**Peptidyl-prolyl cis-trans isomerase NIMA-interacting 4 (PIN4), Bos taurus**

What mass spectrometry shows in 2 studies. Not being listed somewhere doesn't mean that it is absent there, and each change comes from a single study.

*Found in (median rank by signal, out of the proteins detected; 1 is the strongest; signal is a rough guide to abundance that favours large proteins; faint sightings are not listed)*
• myoblasts [no. 1700 of 4800 (1 study)]
• testis [no. 2600 of 4400 (1 study)]

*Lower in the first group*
• conventional differentiation medium vs undifferentiated myoblasts in myoblast medium, in primary bovine myoblast lines derived from skeletal muscle and expanded in culture: 1.9x (n=2)